## Caenorhabditis elegans smgl-1 – Neuroblastoma-amplified sequence [P90841]

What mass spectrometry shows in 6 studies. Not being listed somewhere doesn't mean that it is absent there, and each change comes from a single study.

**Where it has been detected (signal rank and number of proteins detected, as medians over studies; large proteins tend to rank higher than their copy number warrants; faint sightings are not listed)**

young adult — #2300 of 5200 (2 studies, 1400 to 3300)
whole animal — #2800 of 5500 (2 studies, 2600 to 3000)

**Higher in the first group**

metformin (100 mM) vs untreated, in wild-type worms — whole wild-type Caenorhabditis elegans worms grown on E. coli — 1.6-fold (n=3)

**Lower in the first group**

day 5 vs day 1 of adulthood, wild type — whole adult C. elegans worms — 3.1-fold (n=4)